## LOC498555 (Similar to 60S acidic ribosomal protein P2), Rattus norvegicus

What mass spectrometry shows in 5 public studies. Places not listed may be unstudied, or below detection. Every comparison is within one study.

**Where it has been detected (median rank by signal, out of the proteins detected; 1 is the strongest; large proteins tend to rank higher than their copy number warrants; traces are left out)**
- liver microtissues	rank 99 of 880 (1 study)
- right ventricle	rank 380 of 5300 (1 study)
- left atrium	rank 390 of 5600 (1 study)
- right atrium	rank 400 of 5700 (1 study)
- left ventricle	rank 420 of 5400 (1 study)
- periodontal ligament	rank 160 of 600 (1 study)
- R28 cells	rank 2900 of 4200 (1 study)

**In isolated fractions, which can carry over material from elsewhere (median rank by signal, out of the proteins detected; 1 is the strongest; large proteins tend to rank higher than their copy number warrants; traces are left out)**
- spleen, extracellular matrix extract	rank 140 of 480 (1 study)